WPP domain-containing protein (LOC100804911), Glycine max

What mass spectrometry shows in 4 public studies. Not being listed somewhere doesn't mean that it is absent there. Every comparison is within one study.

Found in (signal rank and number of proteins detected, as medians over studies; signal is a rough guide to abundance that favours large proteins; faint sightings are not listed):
alternative protein food | no. 1400 of 4300 (1 study)
radicle | no. 1300 of 3100 (1 study)
root | no. 2200 of 5500 (1 study)
leaf | no. 4300 of 7200 (1 study)